rangap1.L RAN GTPase activating protein 1 in Xenopus laevis

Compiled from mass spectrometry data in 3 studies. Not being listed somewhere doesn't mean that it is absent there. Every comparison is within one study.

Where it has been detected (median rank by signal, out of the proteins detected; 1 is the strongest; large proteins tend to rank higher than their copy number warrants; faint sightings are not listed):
oocytes; no. 1200 of 5100 (1 study)

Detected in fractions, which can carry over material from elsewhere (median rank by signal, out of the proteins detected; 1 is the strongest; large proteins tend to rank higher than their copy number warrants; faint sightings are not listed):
egg extract, chromatin; no. 36 of 460 (1 study)
egg extract, sucrose gradient fraction; no. 550 of 2000 (1 study)

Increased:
Ran-L43E and PEG 3350 (lamin assembly conditions) vs buffer only, in sucrose gradient fraction 10 of interphase egg extract from Xenopus laevis: 7.1-fold (n=3)